== CDH2 – Cadherin-2 in Macaca mulatta ==

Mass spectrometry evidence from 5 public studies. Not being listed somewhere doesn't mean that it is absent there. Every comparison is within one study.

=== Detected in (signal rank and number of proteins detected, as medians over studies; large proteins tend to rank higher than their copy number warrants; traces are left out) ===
* cerebrospinal fluid	#89 of 750 (1 study)
* heart	#430 of 3300 (1 study)
* frontal pole	#1200 of 6000 (1 study)
* supramarginal gyrus	#1200 of 6200 (1 study)
* primary visual cortex	#550 of 1200 (1 study)
* superior temporal gyrus	#1300 of 6000 (1 study)
* hippocampus	#1400 of 5800 (1 study)
* hypothalamus	#1700 of 6100 (1 study)
* pituitary gland	#2300 of 7200 (1 study)
* kidney	#2100 of 5900 (1 study)
* liver	#2500 of 4900 (1 study)
* pancreas	#2700 of 5300 (1 study)
* fallopian tube	#3000 of 6400 (1 study)
* adrenal gland	#3700 of 7100 (1 study)

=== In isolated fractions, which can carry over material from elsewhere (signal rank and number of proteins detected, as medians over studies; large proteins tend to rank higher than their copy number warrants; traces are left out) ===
* lens nucleus, water-insoluble fraction	#59 of 270 (1 study)

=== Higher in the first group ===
* lens nucleus of female rhesus macaques | water-insoluble vs water-soluble fraction, young | 7× (n=4)

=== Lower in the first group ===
* aqueous humor of rhesus macaques with porcine corneal xenografts | rejection ongoing vs surviving non-rejected graft | 2.7× (n=5)